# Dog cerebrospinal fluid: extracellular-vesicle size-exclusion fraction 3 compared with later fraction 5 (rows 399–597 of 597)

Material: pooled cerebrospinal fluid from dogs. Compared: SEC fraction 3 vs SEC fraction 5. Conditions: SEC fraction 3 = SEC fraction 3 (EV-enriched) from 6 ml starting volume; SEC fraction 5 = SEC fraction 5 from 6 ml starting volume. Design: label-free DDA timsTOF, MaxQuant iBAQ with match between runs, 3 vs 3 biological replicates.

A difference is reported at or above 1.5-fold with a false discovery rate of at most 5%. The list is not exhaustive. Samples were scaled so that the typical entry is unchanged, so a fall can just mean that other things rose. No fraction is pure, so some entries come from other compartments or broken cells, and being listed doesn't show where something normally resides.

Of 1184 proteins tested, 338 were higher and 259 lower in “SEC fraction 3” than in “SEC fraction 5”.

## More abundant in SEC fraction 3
- HSP90AA1 (Heat shock protein 90 alpha family class A member 1): 16×, 3/3 agree
- HAPLN2 (Hyaluronan and proteoglycan link protein 2): 16×, 3/3 agree
- GNB1 (Guanine nucleotide-binding protein G(I)/G(S)/G(T) subunit beta-1): 16×, 3/3 agree
- J9NWJ5 (Thioredoxin): 15×, 3/3 agree
- MGP (Matrix Gla protein): 15×, 3/3 agree
- HSPA1 (Heat shock 70 kDa protein 1): 15×, 3/3 agree
- IFT122 (Intraflagellar transport protein 122 homolog): 15×, 2/2 agree
- EHD1 (EH domain containing 1): 15×, 3/3 agree
- TGM2 (Transglutaminase 2): 15×, 3/3 agree
- CYCS (Cytochrome c): 15×, 2/2 agree
- TMSB4X (Thymosin beta): 14×, 3/3 agree
- FOLR1 (Folate_rec domain-containing protein): 14×, 3/3 agree
- HSPA2 (Heat shock protein family A (Hsp70) member 2): 14×, 2/2 agree
- ESD (S-formylglutathione hydrolase): 14×, 3/3 agree
- PRKAR1A (Protein kinase cAMP-dependent type I regulatory subunit alpha): 14×, 3/3 agree
- PGK1 (Phosphoglycerate kinase): 13×, 3/3 agree
- GPI (Glucose-6-phosphate isomerase): 13×, 3/3 agree
- LOC609365 (Uncharacterized protein): 13×, 3/3 agree
- BSG (Basigin): 13×, 3/3 agree
- COL7A1 (Collagen type VII alpha 1 chain): 13×, 3/3 agree
- NEGR1 (Neuronal growth regulator 1): 13×, 3/3 agree
- CAPN1 (Calcium-activated neutral proteinase 1): 12×, 3/3 agree
- CFP (Complement factor properdin): 12×, 3/3 agree
- CA4 (Carbonic anhydrase): 12×, 3/3 agree
- PRDX6 (Peroxiredoxin-6): 12×, 3/3 agree
- SCG5 (C-terminal peptide): 12×, 3/3 agree
- PEBP1 (Phosphatidylethanolamine-binding protein 1): 12×, 3/3 agree
- CD48 (CD48 molecule): 12×, 2/2 agree
- DSP (Desmoplakin): 11×, 3/3 agree
- IFT74 (Intraflagellar transport 74): 11×, 3/3 agree
- IFT27 (Intraflagellar transport 27): 11×, 3/3 agree
- H1-2 (Histone H2B): 11×, 3/3 agree
- ATP6V1A (H(+)-transporting two-sector ATPase): 11×, 2/2 agree
- SDCBP (Uncharacterized protein): 11×, 3/3 agree
- MDH1 (Malate dehydrogenase): 11×, 3/3 agree
- ANXA3 (Annexin): 10×, 3/3 agree
- TCP1 (CCT-alpha): 9.8×, 3/3 agree
- NME2 (Nucleoside diphosphate kinase B): 9.7×, 2/2 agree
- RAB5A (Ras-related protein Rab-5A): 9.6×, 3/3 agree
- LRRC17 (Leucine rich repeat containing 17): 9.6×, 2/2 agree
- IL34 (Interleukin 34): 9.4×, 2/2 agree
- COL3A1 (Collagen type III alpha 1 chain): 9.3×, 3/3 agree
- DLA88 (DLA class I alpha chain): 8.9×, 3/3 agree
- DYNC2H1 (Cytoplasmic dynein 2 heavy chain 1): 8.8×, 3/3 agree
- EEF2 (Eukaryotic translation elongation factor 2): 8.6×, 3/3 agree
- PDCD6 (Programmed cell death 6): 8.6×, 2/2 agree
- DPYSL2 (Dihydropyrimidinase-related protein 2): 8.5×, 3/3 agree
- ENPP6 (Choline-specific glycerophosphodiester phosphodiesterase): 8.2×, 3/3 agree
- SCG2 (Manserin): 8×, 3/3 agree
- RAB11A (Ras-related protein Rab-11A): 7.9×, 3/3 agree
- MELTF (Melanotransferrin): 7.9×, 3/3 agree
- DBI (Acyl-CoA-binding protein): 7.7×, 3/3 agree
- H2AC7 (Histone H2A): 7.6×, 3/3 agree
- FGA (Fibrinogen alpha chain): 7.3×, 3/3 agree
- CDH13 (Cadherin-13): 7.2×, 3/3 agree
- DYNLL2 (Dynein light chain): 7.2×, 3/3 agree
- SERPINB6 (Serpin family B member 6): 7.1×, 3/3 agree
- COL1A1 (Collagen alpha-1(I) chain): 6.9×, 3/3 agree
- ARF3 (Uncharacterized protein): 6.7×, 3/3 agree
- TUBA1B (Tubulin alpha chain): 6.7×, 3/3 agree
- YWHAZ (14_3_3 domain-containing protein): 6.7×, 3/3 agree
- TIMP1 (Metalloproteinase inhibitor 1): 6.7×, 3/3 agree
- MAMDC2 (MAM domain containing 2): 6.6×, 3/3 agree
- VCAN (Versican): 6.5×, 3/3 agree
- ANXA7 (Annexin): 6.5×, 2/2 agree
- CD81 (Tetraspanin): 6.5×, 3/3 agree
- COL4A1 (Collagen type IV alpha 1 chain): 6.5×, 3/3 agree
- COL1A2 (Collagen alpha-2(I) chain): 6.4×, 3/3 agree
- COL5A1 (Collagen type V alpha 1 chain): 6.4×, 3/3 agree
- CAND1 (Cullin associated and neddylation dissociated 1): 6.4×, 3/3 agree
- PPP1CB/PPP1CC/PPP1CA (Serine/threonine-protein phosphatase PP1-beta catalytic subunit): 6.3×, 3/3 agree
- ACTB (Actin, cytoplasmic 1): 6.2×, 3/3 agree
- STIP1 (Stress induced phosphoprotein 1): 6.1×, 3/3 agree
- SLC3A2 (Solute carrier family 3 member 2): 6.1×, 3/3 agree
- MOXD1 (Monooxygenase DBH like 1): 5.9×, 3/3 agree
- FGB (Fibrinogen beta chain): 5.7×, 3/3 agree
- GSTP1 (GST class-pi): 5.7×, 3/3 agree
- CLIC1 (Chloride intracellular channel protein): 5.6×, 3/3 agree
- VWF (von Willebrand factor): 5.4×, 3/3 agree
- HAPLN3 (Hyaluronan and proteoglycan link protein 3): 5.3×, 3/3 agree
- ITGB2 (Integrin beta): 5.1×, 3/3 agree
- VAT1 (Vesicle amine transport 1): 5.1×, 3/3 agree
- YWHAE (14_3_3 domain-containing protein): 5×, 3/3 agree
- IGSF8 (Immunoglobulin superfamily member 8): 5×, 3/3 agree
- CCT4 (T-complex protein 1 subunit delta): 5×, 3/3 agree
- PRNP (Major prion protein): 5×, 3/3 agree
- PI4K2A (Phosphoglycerate mutase): 5×, 3/3 agree
- ACE (Angiotensin-converting enzyme): 5×, 3/3 agree
- VNN1 (Pantetheinase): 4.9×, 3/3 agree
- NPC2 (NPC intracellular cholesterol transporter 2): 4.9×, 3/3 agree
- SMCHD1 (Structural maintenance of chromosomes flexible hinge domain containing 1): 4.8×, 3/3 agree
- ITIH3 (Uncharacterized protein): 4.8×, 3/3 agree
- COL6A3 (Collagen type VI alpha 3 chain): 4.8×, 3/3 agree
- ATF6B (Activating transcription factor 6 beta): 4.8×, 3/3 agree
- PTX3 (Pentraxin 3): 4.6×, 3/3 agree
- GAPDH (Glyceraldehyde-3-phosphate dehydrogenase): 4.5×, 3/3 agree
- RAB14 (Ras-related protein Rab-14): 4.5×, 3/3 agree
- ARHGDIA (Rho GDP dissociation inhibitor alpha): 4.5×, 3/3 agree
- LOC475497 (Uncharacterized protein): 4.4×, 3/3 agree
- DNASE1L1 (Deoxyribonuclease): 4.3×, 3/3 agree
- FGG (Fibrinogen gamma chain): 4×, 3/3 agree
- CD59 (MAC-inhibitory protein): 4×, 3/3 agree
- H1-0 (H1.0 linker histone): 4×, 3/3 agree
- SVEP1 (Sushi, von Willebrand factor type A, EGF and pentraxin domain containing 1): 3.9×, 3/3 agree
- ANXA11 (Annexin): 3.8×, 3/3 agree
- A0A5F4CA42 (Ig-like domain-containing protein): 3.6×, 3/3 agree
- COL4A2 (Collagen type IV alpha 2 chain): 3.5×, 3/3 agree
- ENO2 (2-phospho-D-glycerate hydro-lyase): 3.5×, 3/3 agree
- ABHD14B (Abhydrolase domain containing 14B): 3.4×, 3/3 agree
- ITIH1 (Inter-alpha-trypsin inhibitor heavy chain 1): 3.3×, 3/3 agree
- LDHA (L-lactate dehydrogenase): 3.3×, 3/3 agree
- ABI3BP (ABI family member 3 binding protein): 3.1×, 3/3 agree
- CCL23 (SCY domain-containing protein): 3×, 3/3 agree
- GM2A (GM2 ganglioside activator): 3×, 3/3 agree
- TUBB (Tubulin beta chain): 2.7×, 3/3 agree
- PARP6 (Pyruvate kinase): 2.7×, 3/3 agree
- OPCML (Opioid binding protein/cell adhesion molecule like): 2.7×, 3/3 agree
- A0A5F4DC46 (Endostatin domain-containing protein): 2.6×, 3/3 agree
- MFGE8 (Milk fat globule EGF and factor V/VIII domain containing): 2.6×, 3/3 agree
- ITIH2 (Inter-alpha-trypsin inhibitor heavy chain 2): 2.4×, 3/3 agree
- LGALS1 (Galectin): 2.3×, 3/3 agree
- AGT (Angiotensin 1-10): 2.3×, 3/3 agree
- COL6A1 (Collagen type VI alpha 1 chain): 2.2×, 3/3 agree
- PCOLCE (Procollagen C-endopeptidase enhancer): 2.1×, 3/3 agree
- OGN (Mimecan): 2×, 3/3 agree

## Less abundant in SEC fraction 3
- VSIG4 (V-set and immunoglobulin domain containing 4): 5.7×, 3/3 agree
- SPOCK2 (SPARC (osteonectin), cwcv and kazal like domains proteoglycan 2): 5.7×, 2/2 agree
- NCAM2 (Neural cell adhesion molecule 2): 5.6×, 3/3 agree
- DNER (Delta/notch like EGF repeat containing): 5.6×, 3/3 agree
- SEZ6L (Seizure related 6 homolog like): 5.6×, 3/3 agree
- MAN2A1 (Alpha-mannosidase): 5.5×, 3/3 agree
- A0A5F4D5I3 (Ig-like domain-containing protein): 5.4×, 3/3 agree
- PLOD3 (Procollagen-lysine 5-dioxygenase): 5.4×, 3/3 agree
- MYH11 (Myosin heavy chain 11): 5.3×, 3/3 agree
- PLA2G7 (Platelet-activating factor acetylhydrolase): 5.2×, 3/3 agree
- LRP1 (LDL receptor related protein 1): 5.1×, 3/3 agree
- C1S (Complement C1s): 5×, 3/3 agree
- CNTN2 (Contactin 2): 5×, 3/3 agree
- LDLR (Low density lipoprotein receptor): 4.9×, 3/3 agree
- SOD3 (Superoxide dismutase): 4.9×, 3/3 agree
- SDK1 (Sidekick cell adhesion molecule 1): 4.9×, 3/3 agree
- ENPP2 (Ectonucleotide pyrophosphatase/phosphodiesterase 2): 4.9×, 3/3 agree
- Dkk-3 (Dickkopf 3 homolog): 4.8×, 3/3 agree
- MCAM (Uncharacterized protein): 4.6×, 3/3 agree
- ALCAM (CD166 antigen): 4.5×, 3/3 agree
- APOD (Apolipoprotein D): 4.5×, 3/3 agree
- E2RCC8 (Uncharacterized protein): 4.5×, 3/3 agree
- F1PKL6 (Ig-like domain-containing protein): 4.4×, 2/2 agree
- CSF1R (Receptor protein-tyrosine kinase): 4.4×, 3/3 agree
- GANAB (Glucosidase II alpha subunit): 4.4×, 3/3 agree
- PSAP (Prosaposin): 4.3×, 3/3 agree
- APOC1 (Apolipoprotein C-I): 4.2×, 3/3 agree
- CP (Ceruloplasmin): 4.2×, 3/3 agree
- CD86 (CD86 molecule): 4.2×, 3/3 agree
- FTL (Ferritin light chain): 4.1×, 3/3 agree
- PLOD1 (Procollagen-lysine 5-dioxygenase): 4.1×, 3/3 agree
- CTSF (Cathepsin F): 4×, 3/3 agree
- PLXNB2 (Plexin B2): 3.9×, 3/3 agree
- FBN1 (Fibrillin 1): 3.8×, 3/3 agree
- SPARC (Osteonectin): 3.8×, 3/3 agree
- CTSC (Dipeptidyl peptidase 1): 3.7×, 3/3 agree
- ITIH5 (Inter-alpha-trypsin inhibitor heavy chain 5): 3.7×, 3/3 agree
- PLOD2 (Procollagen-lysine,2-oxoglutarate 5-dioxygenase 2): 3.7×, 3/3 agree
- CLEC3B (C-type lectin domain family 3 member B): 3.6×, 3/3 agree
- FSTL1 (Follistatin like 1): 3.6×, 3/3 agree
- CLSTN1 (Uncharacterized protein): 3.6×, 3/3 agree
- IGFBP6 (Insulin like growth factor binding protein 6): 3.6×, 3/3 agree
- NUTF2 (NTF2 domain-containing protein): 3.5×, 3/3 agree
- HP (Haptoglobin): 3.5×, 3/3 agree
- THBS4 (Thrombospondin 4): 3.5×, 3/3 agree
- FGL1 (Fibrinogen like 1): 3.4×, 3/3 agree
- CPQ (Carboxypeptidase Q): 3.4×, 3/3 agree
- B7-1 (T-cell co-stimulatory protein B7-1): 3.4×, 3/3 agree
- SERPINA7 (Serpin family A member 7): 3.4×, 3/3 agree
- LOC484960 (Anaphylatoxin-like domain-containing protein): 3.3×, 3/3 agree
- PLXDC2 (Plexin domain containing 2): 3.2×, 3/3 agree
- NUCB1 (Nucleobindin-1): 3.2×, 3/3 agree
- NCAN (Neurocan): 3.2×, 3/3 agree
- SPP1 (Secreted phosphoprotein 1): 3.2×, 3/3 agree
- MFAP5 (Microfibril associated protein 5): 3.1×, 3/3 agree
- SLC12A4 (Solute carrier family 12 member 4): 3×, 3/3 agree
- QSOX1 (Sulfhydryl oxidase): 3×, 3/3 agree
- APOC4 (Apolipoprotein C-IV): 3×, 3/3 agree
- C1QC (Complement C1q C chain): 2.9×, 3/3 agree
- F5 (Coagulation factor V): 2.7×, 3/3 agree
- SERPINC1 (Antithrombin-III): 2.7×, 3/3 agree
- NELL2 (Neural EGFL like 2): 2.6×, 3/3 agree
- CCL14 (C-C motif chemokine): 2.6×, 3/3 agree
- CD248 (CD248 molecule): 2.5×, 3/3 agree
- ECM1 (Uncharacterized protein): 2.5×, 3/3 agree
- ECM2 (Extracellular matrix protein 2): 2.5×, 3/3 agree
- SERPING1 (Serpin family G member 1): 2.5×, 3/3 agree
- CFI (Complement factor I): 2.4×, 3/3 agree
- GPX3 (Glutathione peroxidase): 2.4×, 3/3 agree
- NCAM1 (Neural cell adhesion molecule 1): 2.2×, 3/3 agree
- ITIH4 (Inter-alpha-trypsin inhibitor heavy chain 4): 2.2×, 3/3 agree
- GC (Gc-globulin): 2.2×, 3/3 agree
- SERPINF2 (Serpin family F member 2): 1.9×, 3/3 agree
- APOA4 (Apolipoprotein A-IV): 1.9×, 3/3 agree